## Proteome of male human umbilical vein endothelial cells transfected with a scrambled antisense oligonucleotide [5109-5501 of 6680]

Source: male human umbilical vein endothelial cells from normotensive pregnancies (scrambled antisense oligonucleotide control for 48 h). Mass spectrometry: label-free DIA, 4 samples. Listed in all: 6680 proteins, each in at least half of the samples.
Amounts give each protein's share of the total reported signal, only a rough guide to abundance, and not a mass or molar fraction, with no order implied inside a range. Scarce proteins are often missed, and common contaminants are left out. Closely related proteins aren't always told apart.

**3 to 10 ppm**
ABCD4 – Lysosomal cobalamin transporter ABCD4
ABI2 – Abl interactor 2
ABL1 – Tyrosine-protein kinase ABL1
ACTR5 – Actin-related protein 5
ADAMTS1 – A disintegrin and metalloproteinase with thrombospondin motifs 1
ADGRE5 – Adhesion G protein-coupled receptor E5
ADGRG6 – Adhesion G-protein coupled receptor G6
ADPRH – ADP-ribosylhydrolase ARH1
AFAP1L1 – Actin filament-associated protein 1-like 1
AGO3 – Protein argonaute-3
AGPAT1 – 1-acyl-sn-glycerol-3-phosphate acyltransferase alpha
AKAP10 – A-kinase anchor protein 10, mitochondrial
AKAP11 – A-kinase anchor protein 11
AKAP13 – A-kinase anchor protein 13
AKAP9 – A-kinase anchor protein 9
AKR1C3 – Aldo-keto reductase family 1 member C3
AKTIP – AKT-interacting protein
ALG8 – Dolichyl pyrophosphate Glc1Man9GlcNAc2 alpha-1,3-glucosyltransferase
ALKBH3 – Alpha-ketoglutarate-dependent dioxygenase alkB homolog 3
ALKBH8 – tRNA (carboxymethyluridine(34)-5-O)-methyltransferase ALKBH8
ANAPC10 – Anaphase-promoting complex subunit 10
ANKRD13A – Ankyrin repeat domain-containing protein 13A
ANKRD16 – Ankyrin repeat domain-containing protein 16
ANKS1A – Ankyrin repeat and SAM domain-containing protein 1A
AP1G2 – AP-1 complex subunit gamma-like 2
APOBEC3G – DNA dC->dU-editing enzyme APOBEC-3G
APTX – Aprataxin
ARHGAP21 – Rho GTPase-activating protein 21
ARHGEF12 – Rho guanine nucleotide exchange factor 12
ARK2N – Protein ARK2N
ARL15 – ADP-ribosylation factor-like protein 15
ARL5B – ADP-ribosylation factor-like protein 5B
ARL6 – ADP-ribosylation factor-like protein 6
ARMH3 – Armadillo-like helical domain-containing protein 3
ARPIN – Arpin
ASB9 – Ankyrin repeat and SOCS box protein 9
ATE1 – Arginyl-tRNA--protein transferase 1
ATF7 – Cyclic AMP-dependent transcription factor ATF-7
ATG12 – Ubiquitin-like protein ATG12
ATP11C – Phospholipid-transporting ATPase IG
AURKA – Aurora kinase A
AURKB – Aurora kinase B
B3GALNT1 – UDP-GalNAc:beta-1,3-N-acetylgalactosaminyltransferase 1
BLOC1S3 – Biogenesis of lysosome-related organelles complex 1 subunit 3
BLOC1S4 – Biogenesis of lysosome-related organelles complex 1 subunit 4
BLTP2 – Bridge-like lipid transfer protein family member 2
BPTF – Nucleosome-remodeling factor subunit BPTF
BRD9 – Bromodomain-containing protein 9
BTN2A1 – Butyrophilin subfamily 2 member A1
C14orf119 – Uncharacterized protein C14orf119
C1GALT1 – Glycoprotein-N-acetylgalactosamine 3-beta-galactosyltransferase 1
C2CD5 – C2 domain-containing protein 5
C2orf76 – UPF0538 protein C2orf76
C8orf82 – UPF0598 protein C8orf82
CA8 – Carbonic anhydrase-related protein
CAMKK2 – Calcium/calmodulin-dependent protein kinase kinase 2
CAPN7 – Calpain-7
CASP2 – Caspase-2
CBR4 – 3-oxoacyl-[acyl-carrier-protein] reductase
CC2D1B – Coiled-coil and C2 domain-containing protein 1B
CCDC51 – Mitochondrial potassium channel
CCNK – Cyclin-K
CCNL1 – Cyclin-L1
CCP110 – Centriolar coiled-coil protein of 110 kDa
CD274 – Programmed cell death 1 ligand 1
CD99L2 – CD99 antigen-like protein 2
CDC25C – M-phase inducer phosphatase 3
CDH11 – Cadherin-11
CDK6 – Cyclin-dependent kinase 6
CENPC – Centromere protein C
CEP43 – Centrosomal protein 43
CEP55 – Centrosomal protein of 55 kDa
CEP85L – Centrosomal protein of 85 kDa-like
CHST14 – Carbohydrate sulfotransferase 14
CLN6 – Ceroid-lipofuscinosis neuronal protein 6
CMIP – C-Maf-inducing protein
CMTR2 – Cap-specific mRNA (nucleoside-2'-O-)-methyltransferase 2
COA7 – Cytochrome c oxidase assembly factor 7
COG4 – Conserved oligomeric Golgi complex subunit 4
CPEB4 – Cytoplasmic polyadenylation element-binding protein 4
CPTP – Ceramide-1-phosphate transfer protein
CRBN – Protein cereblon
CREBBP – CREB-binding protein
CTCF – Transcriptional repressor CTCF
CYSTM1 – Cysteine-rich and transmembrane domain-containing protein 1
DCHS1 – Protocadherin-16
DCP2 – m7GpppN-mRNA hydrolase
DCUN1D3 – DCN1-like protein 3
DDA1 – DET1- and DDB1-associated protein 1
DERL2 – Derlin-2
DGCR8 – Microprocessor complex subunit DGCR8
DHRS7B – Dehydrogenase/reductase SDR family member 7B
DIAPH3 – Protein diaphanous homolog 3
DLC1 – Rho GTPase-activating protein 7
DNAJB2 – DnaJ homolog subfamily B member 2
DNTTIP1 – Deoxynucleotidyltransferase terminal-interacting protein 1
DPF2 – Zinc finger protein ubi-d4
DYM – Dymeclin
DYNLT3 – Dynein light chain Tctex-type 3
EED – Polycomb protein EED
EIF1AY – Eukaryotic translation initiation factor 1A, Y-chromosomal
ELL – RNA polymerase II elongation factor ELL
ELP6 – Elongator complex protein 6
EMC3 – ER membrane protein complex subunit 3
ENOSF1 – Mitochondrial enolase superfamily member 1
ENPP1 – Ectonucleotide pyrophosphatase/phosphodiesterase family member 1
EP400 – E1A-binding protein p400
ERAL1 – GTPase Era, mitochondrial
ERCC1 – DNA excision repair protein ERCC-1
EXT2 – Exostosin-2
F8A1 – 40-kDa huntingtin-associated protein
FADS1 – Acyl-CoA (8-3)-desaturase
FAM171A1 – Protein FAM171A1
FAM20B – Glycosaminoglycan xylosylkinase
FAM210A – Protein FAM210A
FAM222B – Protein FAM222B
FAM234A – Protein FAM234A
FARP1 – FERM, ARHGEF and pleckstrin domain-containing protein 1
FBXO6 – F-box only protein 6
FDX2 – Ferredoxin-2, mitochondrial
FOXP1 – Forkhead box protein P1
FRY – Protein furry homolog
FUCA2 – Plasma alpha-L-fucosidase
FYTTD1 – UAP56-interacting factor
GALC – Galactocerebrosidase
GALNS – N-acetylgalactosamine-6-sulfatase
GATC – Glutamyl-tRNA(Gln) amidotransferase subunit C, mitochondrial
GFOD2 – Glucose-fructose oxidoreductase domain-containing protein 2
GIMAP6 – GTPase IMAP family member 6
GNB1L – Guanine nucleotide-binding protein subunit beta-like protein 1
GNE – Bifunctional UDP-N-acetylglucosamine 2-epimerase/N-acetylmannosamine kinase
GNPTG – N-acetylglucosamine-1-phosphotransferase subunit gamma
GOLGA1 – Golgin subfamily A member 1
GOLM2 – Protein GOLM2
GPATCH11 – G patch domain-containing protein 11
GPATCH4 – G patch domain-containing protein 4
GPN2 – GPN-loop GTPase 2
GPSM1 – G-protein-signaling modulator 1
GRAMD1A – Protein Aster-A
GTF2H1 – General transcription factor IIH subunit 1
GTF2H3 – General transcription factor IIH subunit 3
GXYLT1 – Glucoside xylosyltransferase 1
HABP2 – Factor VII-activating protease
HAUS3 – HAUS augmin-like complex subunit 3
HAUS6 – HAUS augmin-like complex subunit 6
HAX1 – HCLS1-associated protein X-1
HDHD3 – Haloacid dehalogenase-like hydrolase domain-containing protein 3
HEATR5A – HEAT repeat-containing protein 5A
HEATR6 – HEAT repeat-containing protein 6
HERC5 – E3 ISG15--protein ligase HERC5
HEXIM1 – Protein HEXIM1
HPS6 – BLOC-2 complex member HPS6
HSF1 – Heat shock factor protein 1
HUS1 – Checkpoint protein HUS1
IBTK – Inhibitor of Bruton tyrosine kinase
IFT56 – Intraflagellar transport protein 56
ING4 – Inhibitor of growth protein 4
INO80 – Chromatin-remodeling ATPase INO80
INPP5D – Phosphatidylinositol 3,4,5-trisphosphate 5-phosphatase 1
IP6K1 – Inositol hexakisphosphate kinase 1
IRAK1 – Interleukin-1 receptor-associated kinase 1
ISCA1 – Iron-sulfur cluster assembly 1 homolog, mitochondrial
ISCA2 – Iron-sulfur cluster assembly 2 homolog, mitochondrial
ISY1 – Pre-mRNA-splicing factor ISY1 homolog
JCAD – Junctional cadherin 5-associated protein
JMJD1C – Probable JmjC domain-containing histone demethylation protein 2C
KATNAL1 – Katanin p60 ATPase-containing subunit A-like 1
KHDC4 – KH homology domain-containing protein 4
KIAA1143 – Uncharacterized protein KIAA1143
KIAA1671 – Uncharacterized protein KIAA1671
KIF3A – Kinesin-like protein KIF3A
KIF4A – Chromosome-associated kinesin KIF4A
KIFAP3 – Kinesin-associated protein 3
KIFC1 – Kinesin-like protein KIFC1
KIN – DNA/RNA-binding protein KIN17
KLC4 – Kinesin light chain 4
KLHL18 – Kelch-like protein 18
KLHL26 – Kelch-like protein 26
KLHL9 – Kelch-like protein 9
KRIT1 – Krev interaction trapped protein 1
KRT7 – Keratin, type II cytoskeletal 7
L3MBTL3 – Lethal(3)malignant brain tumor-like protein 3
LARP1B – La-related protein 1B
LETMD1 – LETM1 domain-containing protein 1
LIMD1 – LIM domain-containing protein 1
LNPK – Endoplasmic reticulum junction formation protein lunapark
LONP2 – Lon protease homolog 2, peroxisomal
LRRC20 – Leucine-rich repeat-containing protein 20
LTBP1 – Latent-transforming growth factor beta-binding protein 1
LUM – Lumican
LYSMD2 – LysM and putative peptidoglycan-binding domain-containing protein 2
MAGED1 – Melanoma-associated antigen D1
MALT1 – Mucosa-associated lymphoid tissue lymphoma translocation protein 1
MAN2B2 – Epididymis-specific alpha-mannosidase
MAP4K2 – Mitogen-activated protein kinase kinase kinase kinase 2
MARK3 – MAP/microtubule affinity-regulating kinase 3
MAX – Protein max
MBLAC2 – Acyl-coenzyme A thioesterase MBLAC2
MCM3AP – Germinal-center associated nuclear protein
MED1 – Mediator of RNA polymerase II transcription subunit 1
MED14 – Mediator of RNA polymerase II transcription subunit 14
MED16 – Mediator of RNA polymerase II transcription subunit 16
MED20 – Mediator of RNA polymerase II transcription subunit 20
MED27 – Mediator of RNA polymerase II transcription subunit 27
MED29 – Mediator of RNA polymerase II transcription subunit 29
MEN1 – Menin
MEST – Mesoderm-specific transcript homolog protein
MFF – Mitochondrial fission factor
MFGE8 – Lactadherin
MFSD8 – Major facilitator superfamily domain-containing protein 8
Mgu – Uroporphyrinogen-III synthase
MICA – MHC class I polypeptide-related sequence A
MICOS13 – MICOS complex subunit MIC13
MICU2 – Calcium uptake protein 2, mitochondrial
MIEF1 – Mitochondrial ribosome and complex I assembly factor AltMIEF1
MITD1 – MIT domain-containing protein 1
MMADHC – Cobalamin trafficking protein CblD
MOB3A – MOB kinase activator 3A
MON1B – Vacuolar fusion protein MON1 homolog B
MRTFB – Myocardin-related transcription factor B
MSRB2 – Methionine-R-sulfoxide reductase B2, mitochondrial
MSRB3 – Methionine-R-sulfoxide reductase B3
MTA3 – Metastasis-associated protein MTA3
MTCL1 – Microtubule cross-linking factor 1
MTHFS – 5-formyltetrahydrofolate cyclo-ligase
NAXD – ATP-dependent (S)-NAD(P)H-hydrate dehydratase
NCAPD3 – Condensin-2 complex subunit D3
NCK2 – Cytoplasmic protein NCK2
NEK6 – Serine/threonine-protein kinase Nek6
NEU1 – Sialidase-1
NFATC2IP – NFATC2-interacting protein
NFATC4 – Nuclear factor of activated T-cells, cytoplasmic 4
NFRKB – Nuclear factor related to kappa-B-binding protein
NFXL1 – NF-X1-type zinc finger protein NFXL1
NME3 – Nucleoside diphosphate kinase 3
NME4 – Nucleoside diphosphate kinase, mitochondrial
NME6 – Nucleoside diphosphate kinase 6
NMNAT1 – Nicotinamide/nicotinic acid mononucleotide adenylyltransferase 1
NMRAL1 – NmrA-like family domain-containing protein 1
NMRK1 – Nicotinamide riboside kinase 1
NOA1 – Nitric oxide-associated protein 1
NOPCHAP1 – NOP protein chaperone 1
NQO2 – Ribosyldihydronicotinamide dehydrogenase [quinone]
NSMCE4A – Non-structural maintenance of chromosomes element 4 homolog A
NUDT16L1 – Tudor-interacting repair regulator protein
NVL – Nuclear valosin-containing protein-like
OARD1 – ADP-ribose glycohydrolase OARD1
OGFOD3 – 2-oxoglutarate and iron-dependent oxygenase domain-containing protein 3
ORMDL1 – ORM1-like protein 1
OTUD7B – OTU domain-containing protein 7B
PACSIN3 – Protein kinase C and casein kinase substrate in neurons protein 3
PARD3 – Partitioning defective 3 homolog
PBRM1 – Protein polybromo-1
PCF11 – Pre-mRNA cleavage complex 2 protein Pcf11
PDE2A – cGMP-dependent 3',5'-cyclic phosphodiesterase
PDE3A – cGMP-inhibited 3',5'-cyclic phosphodiesterase 3A
PDRG1 – p53 and DNA damage-regulated protein 1
PDSS2 – All trans-polyprenyl-diphosphate synthase PDSS2
PDZD11 – PDZ domain-containing protein 11
PEAR1 – Platelet endothelial aggregation receptor 1
PEX1 – Peroxisomal ATPase PEX1
PEX3 – Peroxisomal biogenesis factor 3
PHAF1 – Phagosome assembly factor 1
PHLDA2 – Pleckstrin homology-like domain family A member 2
PI4K2B – Phosphatidylinositol 4-kinase type 2-beta
PICK1 – PRKCA-binding protein
PIEZO1 – Piezo-type mechanosensitive ion channel component 1
PIK3R2 – Phosphatidylinositol 3-kinase regulatory subunit beta
PLCD1 – 1-phosphatidylinositol 4,5-bisphosphate phosphodiesterase delta-1
PLD2 – Phospholipase D2
PLK1 – Serine/threonine-protein kinase PLK1
PLSCR3 – Phospholipid scramblase 3
POT1 – Protection of telomeres protein 1
PPIL2 – RING-type E3 ubiquitin-protein ligase PPIL2
PPIP5K2 – Inositol hexakisphosphate and diphosphoinositol-pentakisphosphate kinase 2
PPP1R11 – E3 ubiquitin-protein ligase PPP1R11
PPP3CC – Serine/threonine-protein phosphatase 2B catalytic subunit gamma isoform
PRKAG2 – 5'-AMP-activated protein kinase subunit gamma-2
PROSER2 – Proline and serine-rich protein 2
PRXL2C – Peroxiredoxin-like 2C
PSEN1 – Presenilin-1
PTGS2 – Prostaglandin G/H synthase 2
PTPMT1 – Phosphatidylglycerophosphatase and protein-tyrosine phosphatase 1
PTS – 6-pyruvoyl tetrahydrobiopterin synthase
PYROXD1 – Pyridine nucleotide-disulfide oxidoreductase domain-containing protein 1
RAB3IP – Rab-3A-interacting protein
RAB4B – Ras-related protein Rab-4B
RABGAP1L – Rab GTPase-activating protein 1-like
RALGPS2 – Ras-specific guanine nucleotide-releasing factor RalGPS2
RBMX2 – RNA-binding motif protein, X-linked 2
RETREG2 – Reticulophagy regulator 2
RICTOR – Rapamycin-insensitive companion of mTOR
RIN1 – Ras and Rab interactor 1
RING1 – E3 ubiquitin-protein ligase RING1
RNF5 – E3 ubiquitin-protein ligase RNF5
RNF7 – RING-box protein 2
RNGTT – mRNA-capping enzyme
RPGR – X-linked retinitis pigmentosa GTPase regulator
RUSF1 – RUS family member 1
SBF1 – Myotubularin-related protein 5
SBF2 – Myotubularin-related protein 13
SCAF1 – Splicing factor, arginine/serine-rich 19
SCAF11 – Protein SCAF11
SEC11C – Signal peptidase complex catalytic subunit SEC11C
SELENOO – Protein adenylyltransferase SelO, mitochondrial
SEMA4C – Semaphorin-4C
SERINC3 – Serine incorporator 3
SGF29 – SAGA-associated factor 29
SH3BP2 – SH3 domain-binding protein 2
SH3D19 – SH3 domain-containing protein 19
SHROOM4 – Protein Shroom4
SIN3B – Paired amphipathic helix protein Sin3b
SLC2A1 – Solute carrier family 2, facilitated glucose transporter member 1
SLC30A5 – Proton-coupled zinc antiporter SLC30A5
SLC35E1 – Solute carrier family 35 member E1
SLC38A1 – Sodium-coupled neutral amino acid symporter 1
SMCR8 – Guanine nucleotide exchange protein SMCR8
SMG5 – Nonsense-mediated mRNA decay factor SMG5
SMIM12 – Small integral membrane protein 12
SMPD1 – Sphingomyelin phosphodiesterase
SNIP1 – Smad nuclear-interacting protein 1
SNX7 – Sorting nexin-7
SPIRE1 – Protein spire homolog 1
SRR – Serine racemase
SSBP4 – Single-stranded DNA-binding protein 4
SSR3 – Translocon-associated protein subunit gamma
ST6GALNAC3 – Alpha-N-acetylgalactosaminide alpha-2,6-sialyltransferase 3
STRADA – STE20-related kinase adapter protein alpha
STRBP – Spermatid perinuclear RNA-binding protein
SUZ12 – Polycomb protein SUZ12
SVIP – Small VCP/p97-interacting protein
SYNRG – Synergin gamma
SZRD1 – SUZ RNA-binding domain-containing
TAF6 – Transcription initiation factor TFIID subunit 6
TAF7 – Transcription initiation factor TFIID subunit 7
TBC1D10B – TBC1 domain family member 10B
TDRD3 – Tudor domain-containing protein 3
TFB1M – Dimethyladenosine transferase 1, mitochondrial
TFDP1 – Transcription factor Dp-1
TGOLN2 – Trans-Golgi network integral membrane protein 2
TGS1 – Trimethylguanosine synthase
THBD – Thrombomodulin
THEM4 – Acyl-coenzyme A thioesterase THEM4
THG1L – Probable tRNA(His) guanylyltransferase
TLK1 – Serine/threonine-protein kinase tousled-like 1
TMEM181 – Transmembrane protein 181
TMEM259 – Membralin
TMEM41A – Transmembrane protein 41A
TMLHE – Trimethyllysine dioxygenase, mitochondrial
TNFRSF12A – Tumor necrosis factor receptor superfamily member 12A
TNFSF18 – Tumor necrosis factor ligand superfamily member 18
TNIK – TRAF2 and NCK-interacting protein kinase
TNRC6A – Trinucleotide repeat-containing gene 6A protein
TOP3B – DNA topoisomerase 3-beta-1
TOX4 – TOX high mobility group box family member 4
TRAM1 – Translocating chain-associated membrane protein 1
TRAPPC6A – Trafficking protein particle complex subunit 6A
TRIM24 – Transcription intermediary factor 1-alpha
TRIM59 – Tripartite motif-containing protein 59
TRMU – Mitochondrial tRNA-specific 2-thiouridylase 1
TRPM4 – Transient receptor potential cation channel subfamily M member 4
TSC2 – Tuberin
TSPYL5 – Testis-specific Y-encoded-like protein 5
TTC17 – Tetratricopeptide repeat protein 17
TWSG1 – Twisted gastrulation protein homolog 1
TXNDC15 – Thioredoxin domain-containing protein 15
TXNL4B – Thioredoxin-like protein 4B
UBE2J1 – Ubiquitin-conjugating enzyme E2 J1
UBL7 – Ubiquitin-like protein 7
USP36 – Ubiquitin carboxyl-terminal hydrolase 36
UTP23 – rRNA-processing protein UTP23 homolog
VEPH1 – Ventricular zone-expressed PH domain-containing protein homolog 1
VTI1B – Vesicle transport through interaction with t-SNAREs homolog 1B
WDR41 – WD repeat-containing protein 41
WDR59 – GATOR2 complex protein WDR59
WDR73 – Integrator complex assembly factor WDR73
WDR89 – WD repeat-containing protein 89
WFS1 – Wolframin
WIPF1 – WAS/WASL-interacting protein family member 1
WIPF2 – WAS/WASL-interacting protein family member 2
XAF1 – XIAP-associated factor 1
XPNPEP3 – Xaa-Pro aminopeptidase 3
XYLT2 – Xylosyltransferase 2
YIPF6 – Protein YIPF6
ZDHHC21 – Palmitoyltransferase ZDHHC21
ZFTRAF1 – Zinc finger TRAF-type-containing protein 1
ZFYVE1 – Zinc finger FYVE domain-containing protein 1
ZNF346 – Zinc finger protein 346
ZNF593 – Zinc finger protein 593
ZNF618 – Zinc finger protein 618
ZNF668 – Zinc finger protein 668
ZNF830 – Zinc finger protein 830
ZNHIT6 – Box C/D snoRNA protein 1